## Homo sapiens CAPN9 (Calpain-9) [O14815]

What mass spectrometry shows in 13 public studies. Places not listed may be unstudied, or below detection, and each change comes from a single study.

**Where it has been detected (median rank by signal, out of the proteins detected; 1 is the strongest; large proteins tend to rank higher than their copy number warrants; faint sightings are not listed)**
- colon goblet cells [#2500 of 6800 (1 study)]
- transplanted colon organoids [#2200 of 4700 (1 study)]
- esophagus [#2900 of 6000 (1 study)]
- colorectal tumor [#4000 of 10000 (1 study)]
- colon mucosa [#2800 of 4900 (1 study)]
- MCF7 and T47D cells [#4200 of 7400 (1 study)]
- pancreas [#4000 of 6200 (1 study)]
- colon organoids [#4400 of 7400 (1 study)]

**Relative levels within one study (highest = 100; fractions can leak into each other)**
- SUM185PE cells 100, BT-549 cells 24, HCC1937 cells 23, MDA-MB-468 cells 23, down to HCC1599 cells 22

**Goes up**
- differentiated cells vs stem cells [differentiated epithelial cells of human colon organoids grown in vitro vs stem cells of human colon organoids grown in vitro]: 2.2× (n=3)
- goblet cells vs stem cells [goblet cells of human colon organoids grown in vitro vs stem cells of human colon organoids grown in vitro]: 2.4× (n=3)
- colorectal cancer vs adenoma [colorectal carcinoma tissue vs colorectal adenoma tissue]: 1.7× (n=30)
- signet ring carcinoma cells vs non-cancerous epithelial cells [laser-microdissected cells from formalin-fixed prostate tissue of a patient with signet ring cell carcinoma]: quantified only in signet ring cells (n=3)

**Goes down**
- colorectal cancer tumor vs adjacent normal tissue [colon tissue from colorectal cancer patients]: 1.7× (n=45)
- day 60 vs day 5 of maturation, cTnC D65A mutant [human iPSC-derived cardiomyocytes]: 6.3× (n=3)
- squamous cell carcinoma vs adenocarcinoma [early-stage non-small cell lung cancer tumours]: 1.6× (n=32)
- large cell carcinoma vs adenocarcinoma [early-stage non-small cell lung cancer tumours]: 1.7× (n=22)
- co-culture with neural progenitor cells vs spheroids alone [human MCF-7 breast cancer cells FACS-sorted from 3D spheroids]: 1.4× (n=4)